SKAP2, Src kinase associated phosphoprotein 2, Sus scrofa [A0A286ZP79]

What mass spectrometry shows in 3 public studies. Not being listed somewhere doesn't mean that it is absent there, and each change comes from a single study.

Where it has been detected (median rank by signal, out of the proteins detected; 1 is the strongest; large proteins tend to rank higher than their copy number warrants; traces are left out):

airway leukocytes	no. 1200 of 2400 (1 study)
lung	no. 3600 of 6100 (1 study)
lung	no. 3200 of 4600 (1 study)